## VIT_13s0158g00080 – Carboxypeptidase, Vitis vinifera

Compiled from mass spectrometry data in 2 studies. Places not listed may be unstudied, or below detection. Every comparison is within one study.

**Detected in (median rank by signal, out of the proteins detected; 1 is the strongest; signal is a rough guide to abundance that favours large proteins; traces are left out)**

- berry mesocarp; rank 850 of 1400 (1 study)
- leaf petiole; rank 1900 of 3900 (1 study)
- leaf petiole (Vitis vinifera with Grapevine red blotch virus); rank 2000 of 4000 (1 study)

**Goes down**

- post-veraison vs veraison — berry mesocarp of Niagara Rosada grapevine — 1.6× (n=3)